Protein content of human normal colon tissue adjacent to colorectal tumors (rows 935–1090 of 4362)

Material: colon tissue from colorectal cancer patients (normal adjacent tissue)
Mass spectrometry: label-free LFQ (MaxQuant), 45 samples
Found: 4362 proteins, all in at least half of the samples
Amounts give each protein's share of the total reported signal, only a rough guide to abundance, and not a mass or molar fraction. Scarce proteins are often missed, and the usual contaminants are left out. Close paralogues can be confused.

{"symbol": "UTRN", "name": "Utrophin", "share (%)": 0.023, "seen in": "45/45"}
{"symbol": "FARSB", "name": "Phenylalanine--tRNA ligase beta subunit", "share (%)": 0.023, "seen in": "45/45"}
{"symbol": "ANXA13", "name": "Annexin A13", "share (%)": 0.022, "seen in": "45/45"}
{"symbol": "SRP9", "name": "Signal recognition particle 9 kDa protein", "share (%)": 0.022, "seen in": "44/45"}
{"symbol": "LAMP1", "name": "Lysosome-associated membrane glycoprotein 1", "share (%)": 0.022, "seen in": "45/45"}
{"symbol": "PAPSS2", "name": "Bifunctional 3'-phosphoadenosine 5'-phosphosulfate synthase 2", "share (%)": 0.022, "seen in": "44/45"}
{"symbol": "PSMB3", "name": "Proteasome subunit beta type-3", "share (%)": 0.022, "seen in": "45/45"}
{"symbol": "AKR1B10", "name": "Aldo-keto reductase family 1 member B10", "share (%)": 0.022, "seen in": "44/45"}
{"symbol": "IGKV3D-11/IGKV3-11", "name": "Immunoglobulin kappa variable 3D-11", "share (%)": 0.022, "seen in": "29/45"}
{"symbol": "MANF", "name": "Mesencephalic astrocyte-derived neurotrophic factor", "share (%)": 0.022, "seen in": "45/45"}
{"symbol": "C5", "name": "Complement C5", "share (%)": 0.022, "seen in": "45/45"}
{"symbol": "MT-ATP8", "name": "ATP synthase F(0) complex subunit 8", "share (%)": 0.022, "seen in": "45/45"}
{"symbol": "CUTA", "name": "Protein CutA", "share (%)": 0.022, "seen in": "39/45"}
{"symbol": "NDUFA4", "name": "Cytochrome c oxidase subunit NDUFA4", "share (%)": 0.022, "seen in": "39/45"}
{"symbol": "TFF3", "name": "Trefoil factor 3", "share (%)": 0.022, "seen in": "41/45"}
{"symbol": "CES1", "name": "Liver carboxylesterase 1", "share (%)": 0.022, "seen in": "45/45"}
{"symbol": "ST6GALNAC1", "name": "Alpha-N-acetylgalactosaminide alpha-2,6-sialyltransferase 1", "share (%)": 0.022, "seen in": "45/45"}
{"symbol": "ERAP1", "name": "Endoplasmic reticulum aminopeptidase 1", "share (%)": 0.022, "seen in": "45/45"}
{"symbol": "LSS", "name": "Lanosterol synthase", "share (%)": 0.022, "seen in": "44/45"}
{"symbol": "CAND1", "name": "Cullin-associated NEDD8-dissociated protein 1", "share (%)": 0.022, "seen in": "45/45"}
{"symbol": "OLA1", "name": "Obg-like ATPase 1", "share (%)": 0.022, "seen in": "45/45"}
{"symbol": "GLTP", "name": "Glycolipid transfer protein", "share (%)": 0.022, "seen in": "45/45"}
{"symbol": "SEC31A", "name": "Protein transport protein Sec31A", "share (%)": 0.022, "seen in": "45/45"}
{"symbol": "KDELR1/KDELR2", "name": "ER lumen protein-retaining receptor 1", "share (%)": 0.022, "seen in": "41/45"}
{"symbol": "CSE1L", "name": "Exportin-2", "share (%)": 0.022, "seen in": "45/45"}
{"symbol": "ALYREF", "name": "THO complex subunit 4", "share (%)": 0.022, "seen in": "45/45"}
{"symbol": "MARCKSL1", "name": "MARCKS-related protein", "share (%)": 0.022, "seen in": "39/45"}
{"symbol": "TRAPPC3", "name": "Trafficking protein particle complex subunit 3", "share (%)": 0.022, "seen in": "39/45"}
{"symbol": "HDAC1", "name": "Histone deacetylase 1", "share (%)": 0.022, "seen in": "45/45"}
{"symbol": "GLIPR2", "name": "Golgi-associated plant pathogenesis-related protein 1", "share (%)": 0.022, "seen in": "45/45"}
{"symbol": "ACADM", "name": "Medium-chain specific acyl-CoA dehydrogenase, mitochondrial", "share (%)": 0.022, "seen in": "45/45"}
{"symbol": "PSMB9", "name": "Proteasome subunit beta type-9", "share (%)": 0.022, "seen in": "45/45"}
{"symbol": "BDH1", "name": "D-beta-hydroxybutyrate dehydrogenase, mitochondrial", "share (%)": 0.022, "seen in": "44/45"}
{"symbol": "SLC12A2", "name": "Solute carrier family 12 member 2", "share (%)": 0.022, "seen in": "45/45"}
{"symbol": "PDXDC1", "name": "Pyridoxal-dependent decarboxylase domain-containing protein 1", "share (%)": 0.022, "seen in": "44/45"}
{"symbol": "MIPEP", "name": "Mitochondrial intermediate peptidase", "share (%)": 0.022, "seen in": "45/45"}
{"symbol": "CAST", "name": "Calpastatin", "share (%)": 0.021, "seen in": "45/45"}
{"symbol": "GMFB", "name": "Glia maturation factor beta", "share (%)": 0.021, "seen in": "44/45"}
{"symbol": "PPP2CB", "name": "Serine/threonine-protein phosphatase 2A catalytic subunit beta isoform", "share (%)": 0.021, "seen in": "45/45"}
{"symbol": "TPR", "name": "Nucleoprotein TPR", "share (%)": 0.021, "seen in": "45/45"}
{"symbol": "QARS1", "name": "Glutamine--tRNA ligase", "share (%)": 0.021, "seen in": "45/45"}
{"symbol": "ME2", "name": "NAD-dependent malic enzyme, mitochondrial", "share (%)": 0.021, "seen in": "45/45"}
{"symbol": "TMED7", "name": "Transmembrane emp24 domain-containing protein 7", "share (%)": 0.021, "seen in": "45/45"}
{"symbol": "CTSG", "name": "Cathepsin G", "share (%)": 0.021, "seen in": "45/45"}
{"symbol": "STOML2", "name": "Stomatin-like protein 2, mitochondrial", "share (%)": 0.021, "seen in": "45/45"}
{"symbol": "RPL36", "name": "Large ribosomal subunit protein eL36", "share (%)": 0.021, "seen in": "45/45"}
{"symbol": "HNRNPAB", "name": "Heterogeneous nuclear ribonucleoprotein A/B", "share (%)": 0.021, "seen in": "45/45"}
{"symbol": "ARF6", "name": "ADP-ribosylation factor 6", "share (%)": 0.021, "seen in": "45/45"}
{"symbol": "EIF6", "name": "Eukaryotic translation initiation factor 6", "share (%)": 0.021, "seen in": "45/45"}
{"symbol": "SORL1", "name": "Sortilin-related receptor", "share (%)": 0.021, "seen in": "40/45"}
{"symbol": "AOC1", "name": "Diamine oxidase [copper-containing]", "share (%)": 0.021, "seen in": "45/45"}
{"symbol": "IGHV4-34/IGHV4-30-4/IGHV4-61/…", "name": "Immunoglobulin heavy variable 4-34", "share (%)": 0.021, "seen in": "42/45"}
{"symbol": "C1QC", "name": "Complement C1q subcomponent subunit C", "share (%)": 0.021, "seen in": "45/45"}
{"symbol": "DCTN2", "name": "Dynactin subunit 2", "share (%)": 0.021, "seen in": "45/45"}
{"symbol": "HSPA12A", "name": "Heat shock 70 kDa protein 12A", "share (%)": 0.021, "seen in": "45/45"}
{"symbol": "AK3", "name": "GTP:AMP phosphotransferase AK3, mitochondrial", "share (%)": 0.021, "seen in": "45/45"}
{"symbol": "EWSR1", "name": "RNA-binding protein EWS", "share (%)": 0.021, "seen in": "43/45"}
{"symbol": "NDUFS5", "name": "NADH dehydrogenase [ubiquinone] iron-sulfur protein 5", "share (%)": 0.021, "seen in": "45/45"}
{"symbol": "H1-10", "name": "Histone H1.10", "share (%)": 0.021, "seen in": "45/45"}
{"symbol": "CBX3", "name": "Chromobox protein homolog 3", "share (%)": 0.021, "seen in": "45/45"}
{"symbol": "MECP2", "name": "Methyl-CpG-binding protein 2", "share (%)": 0.021, "seen in": "45/45"}
{"symbol": "VPS29", "name": "Vacuolar protein sorting-associated protein 29", "share (%)": 0.021, "seen in": "45/45"}
{"symbol": "TFG", "name": "Protein TFG", "share (%)": 0.021, "seen in": "45/45"}
{"symbol": "PABPC1", "name": "Polyadenylate-binding protein 1", "share (%)": 0.021, "seen in": "45/45"}
{"symbol": "DCTN1", "name": "Dynactin subunit 1", "share (%)": 0.021, "seen in": "45/45"}
{"symbol": "DDX1", "name": "ATP-dependent RNA helicase DDX1", "share (%)": 0.021, "seen in": "45/45"}
{"symbol": "AP1B1", "name": "AP-1 complex subunit beta-1", "share (%)": 0.021, "seen in": "45/45"}
{"symbol": "NARS1", "name": "Asparagine--tRNA ligase, cytoplasmic", "share (%)": 0.021, "seen in": "45/45"}
{"symbol": "HDHD5", "name": "Haloacid dehalogenase-like hydrolase domain-containing 5", "share (%)": 0.021, "seen in": "44/45"}
{"symbol": "SEC22B", "name": "Vesicle-trafficking protein SEC22b", "share (%)": 0.02, "seen in": "45/45"}
{"symbol": "BSG", "name": "Basigin", "share (%)": 0.02, "seen in": "45/45"}
{"symbol": "FDPS", "name": "Farnesyl pyrophosphate synthase", "share (%)": 0.02, "seen in": "45/45"}
{"symbol": "RPL29", "name": "Large ribosomal subunit protein eL29", "share (%)": 0.02, "seen in": "37/45"}
{"symbol": "DLAT", "name": "Dihydrolipoyllysine-residue acetyltransferase component of pyruvate dehydrogenase complex, mitochondrial", "share (%)": 0.02, "seen in": "45/45"}
{"symbol": "TIMM13", "name": "Mitochondrial import inner membrane translocase subunit Tim13", "share (%)": 0.02, "seen in": "45/45"}
{"symbol": "CLUH", "name": "Clustered mitochondria protein homolog", "share (%)": 0.02, "seen in": "45/45"}
{"symbol": "FIS1", "name": "Mitochondrial fission 1 protein", "share (%)": 0.02, "seen in": "44/45"}
{"symbol": "CTSC", "name": "Dipeptidyl peptidase 1", "share (%)": 0.02, "seen in": "45/45"}
{"symbol": "TMOD3", "name": "Tropomodulin-3", "share (%)": 0.02, "seen in": "45/45"}
{"symbol": "TXNL1", "name": "Thioredoxin-like protein 1", "share (%)": 0.02, "seen in": "45/45"}
{"symbol": "RFTN1", "name": "Raftlin", "share (%)": 0.02, "seen in": "45/45"}
{"symbol": "SNX3", "name": "Sorting nexin-3", "share (%)": 0.02, "seen in": "45/45"}
{"symbol": "IFI30", "name": "Gamma-interferon-inducible lysosomal thiol reductase", "share (%)": 0.02, "seen in": "45/45"}
{"symbol": "ALDH6A1", "name": "Methylmalonate-semialdehyde/malonate-semialdehyde dehydrogenase [acylating], mitochondrial", "share (%)": 0.02, "seen in": "45/45"}
{"symbol": "APOBR", "name": "Apolipoprotein B receptor", "share (%)": 0.02, "seen in": "44/45"}
{"symbol": "ELAVL1", "name": "ELAV-like protein 1", "share (%)": 0.02, "seen in": "45/45"}
{"symbol": "NAP1L4", "name": "Nucleosome assembly protein 1-like 4", "share (%)": 0.02, "seen in": "45/45"}
{"symbol": "PCYOX1", "name": "Prenylcysteine oxidase 1", "share (%)": 0.02, "seen in": "45/45"}
{"symbol": "NDUFB11", "name": "NADH dehydrogenase [ubiquinone] 1 beta subcomplex subunit 11, mitochondrial", "share (%)": 0.02, "seen in": "43/45"}
{"symbol": "AKR7A3", "name": "Aldo-keto reductase family 7 member A3", "share (%)": 0.02, "seen in": "44/45"}
{"symbol": "FKBP4", "name": "Peptidyl-prolyl cis-trans isomerase FKBP4", "share (%)": 0.02, "seen in": "45/45"}
{"symbol": "PLD3", "name": "5'-3' exonuclease PLD3", "share (%)": 0.02, "seen in": "45/45"}
{"symbol": "RALY", "name": "RNA-binding protein Raly", "share (%)": 0.02, "seen in": "45/45"}
{"symbol": "SKP1", "name": "S-phase kinase-associated protein 1", "share (%)": 0.02, "seen in": "45/45"}
{"symbol": "ILK", "name": "Scaffold protein ILK", "share (%)": 0.02, "seen in": "45/45"}
{"symbol": "DSC2", "name": "Desmocollin-2", "share (%)": 0.02, "seen in": "45/45"}
{"symbol": "HAGH", "name": "Hydroxyacylglutathione hydrolase, mitochondrial", "share (%)": 0.02, "seen in": "45/45"}
{"symbol": "NDUFB6", "name": "NADH dehydrogenase [ubiquinone] 1 beta subcomplex subunit 6", "share (%)": 0.02, "seen in": "45/45"}
{"symbol": "TBCA", "name": "Tubulin-specific chaperone A", "share (%)": 0.02, "seen in": "45/45"}
{"symbol": "NDUFA5", "name": "NADH dehydrogenase [ubiquinone] 1 alpha subcomplex subunit 5", "share (%)": 0.02, "seen in": "45/45"}
{"symbol": "ITGB6", "name": "Integrin beta-6", "share (%)": 0.02, "seen in": "38/45"}
{"symbol": "EPS8L3", "name": "Epidermal growth factor receptor kinase substrate 8-like protein 3", "share (%)": 0.02, "seen in": "45/45"}
{"symbol": "C1QB", "name": "Complement C1q subcomponent subunit B", "share (%)": 0.02, "seen in": "45/45"}
{"symbol": "FABP4", "name": "Fatty acid-binding protein, adipocyte", "share (%)": 0.02, "seen in": "45/45"}
{"symbol": "PSMD1", "name": "26S proteasome non-ATPase regulatory subunit 1", "share (%)": 0.019, "seen in": "45/45"}
{"symbol": "ATP8B1", "name": "Phospholipid-transporting ATPase IC", "share (%)": 0.019, "seen in": "45/45"}
{"symbol": "NAPRT", "name": "Nicotinate phosphoribosyltransferase", "share (%)": 0.019, "seen in": "45/45"}
{"symbol": "SNU13", "name": "NHP2-like protein 1", "share (%)": 0.019, "seen in": "45/45"}
{"symbol": "NHERF1", "name": "Na(+)/H(+) exchange regulatory cofactor NHE-RF1", "share (%)": 0.019, "seen in": "45/45"}
{"symbol": "RRAS", "name": "Ras-related protein R-Ras", "share (%)": 0.019, "seen in": "45/45"}
{"symbol": "NUCB1", "name": "Nucleobindin-1", "share (%)": 0.019, "seen in": "45/45"}
{"symbol": "MYOF", "name": "Myoferlin", "share (%)": 0.019, "seen in": "45/45"}
{"symbol": "HK1", "name": "Hexokinase-1", "share (%)": 0.019, "seen in": "45/45"}
{"symbol": "LONP1", "name": "Lon protease homolog, mitochondrial", "share (%)": 0.019, "seen in": "45/45"}
{"symbol": "OCIAD2", "name": "OCIA domain-containing protein 2", "share (%)": 0.019, "seen in": "45/45"}
{"symbol": "STOM", "name": "Stomatin", "share (%)": 0.019, "seen in": "45/45"}
{"symbol": "ITIH4", "name": "Inter-alpha-trypsin inhibitor heavy chain H4", "share (%)": 0.019, "seen in": "45/45"}
{"symbol": "FUBP1", "name": "Far upstream element-binding protein 1", "share (%)": 0.019, "seen in": "45/45"}
{"symbol": "EIF3C/EIF3CL", "name": "Eukaryotic translation initiation factor 3 subunit C", "share (%)": 0.019, "seen in": "45/45"}
{"symbol": "HPGD", "name": "15-hydroxyprostaglandin dehydrogenase [NAD(+)]", "share (%)": 0.019, "seen in": "43/45"}
{"symbol": "MAPK1", "name": "Mitogen-activated protein kinase 1", "share (%)": 0.019, "seen in": "45/45"}
{"symbol": "AP2S1", "name": "AP-2 complex subunit sigma", "share (%)": 0.019, "seen in": "45/45"}
{"symbol": "SYNGR2", "name": "Synaptogyrin-2", "share (%)": 0.019, "seen in": "44/45"}
{"symbol": "VAMP3", "name": "Vesicle-associated membrane protein 3", "share (%)": 0.019, "seen in": "43/45"}
{"symbol": "DHX15", "name": "ATP-dependent RNA helicase DHX15", "share (%)": 0.019, "seen in": "45/45"}
{"symbol": "NIBAN2", "name": "Protein Niban 2", "share (%)": 0.019, "seen in": "45/45"}
{"symbol": "APOC1", "name": "Apolipoprotein C-I", "share (%)": 0.019, "seen in": "37/45"}
{"symbol": "RALB", "name": "Ras-related protein Ral-B", "share (%)": 0.019, "seen in": "45/45"}
{"symbol": "COA3", "name": "Cytochrome c oxidase assembly factor 3 homolog, mitochondrial", "share (%)": 0.019, "seen in": "45/45"}
{"symbol": "CPNE3", "name": "Copine-3", "share (%)": 0.019, "seen in": "45/45"}
{"symbol": "OCIAD1", "name": "OCIA domain-containing protein 1", "share (%)": 0.019, "seen in": "45/45"}
{"symbol": "SRSF1", "name": "Serine/arginine-rich splicing factor 1", "share (%)": 0.019, "seen in": "45/45"}
{"symbol": "MYO6", "name": "Unconventional myosin-VI", "share (%)": 0.019, "seen in": "45/45"}
{"symbol": "PACSIN2", "name": "Protein kinase C and casein kinase substrate in neurons protein 2", "share (%)": 0.019, "seen in": "45/45"}
{"symbol": "APEH", "name": "Acylamino-acid-releasing enzyme", "share (%)": 0.019, "seen in": "45/45"}
{"symbol": "NUTF2", "name": "Nuclear transport factor 2", "share (%)": 0.019, "seen in": "45/45"}
{"symbol": "CD99", "name": "CD99 antigen", "share (%)": 0.019, "seen in": "45/45"}
{"symbol": "RBBP4", "name": "Histone-binding protein RBBP4", "share (%)": 0.019, "seen in": "45/45"}
{"symbol": "PGM2", "name": "Phosphopentomutase", "share (%)": 0.019, "seen in": "45/45"}
{"symbol": "PDLIM7", "name": "PDZ and LIM domain protein 7", "share (%)": 0.019, "seen in": "45/45"}
{"symbol": "SPR", "name": "Sepiapterin reductase", "share (%)": 0.019, "seen in": "45/45"}
{"symbol": "ATP2A3", "name": "Sarcoplasmic/endoplasmic reticulum calcium ATPase 3", "share (%)": 0.019, "seen in": "45/45"}
{"symbol": "KIF5B", "name": "Kinesin-1 heavy chain", "share (%)": 0.019, "seen in": "45/45"}
{"symbol": "LXN", "name": "Latexin", "share (%)": 0.019, "seen in": "45/45"}
{"symbol": "SYVN1", "name": "E3 ubiquitin-protein ligase synoviolin", "share (%)": 0.019, "seen in": "43/45"}
{"symbol": "DYNC1I2", "name": "Cytoplasmic dynein 1 intermediate chain 2", "share (%)": 0.019, "seen in": "45/45"}
{"symbol": "SNX12", "name": "Sorting nexin-12", "share (%)": 0.019, "seen in": "44/45"}
{"symbol": "ELOC", "name": "Elongin-C", "share (%)": 0.019, "seen in": "45/45"}
{"symbol": "CRYBG1", "name": "Beta/gamma crystallin domain-containing protein 1", "share (%)": 0.019, "seen in": "45/45"}
{"symbol": "DCXR", "name": "L-xylulose reductase", "share (%)": 0.019, "seen in": "45/45"}
{"symbol": "CPNE1", "name": "Copine-1", "share (%)": 0.019, "seen in": "45/45"}
{"symbol": "NDUFS2", "name": "NADH dehydrogenase [ubiquinone] iron-sulfur protein 2, mitochondrial", "share (%)": 0.019, "seen in": "45/45"}
{"symbol": "MIA3", "name": "Transport and Golgi organization protein 1 homolog", "share (%)": 0.019, "seen in": "45/45"}
{"symbol": "GFUS", "name": "GDP-L-fucose synthase", "share (%)": 0.019, "seen in": "45/45"}
{"symbol": "CAVIN2", "name": "Caveolae-associated protein 2", "share (%)": 0.019, "seen in": "45/45"}
{"symbol": "SF3B1", "name": "Splicing factor 3B subunit 1", "share (%)": 0.019, "seen in": "45/45"}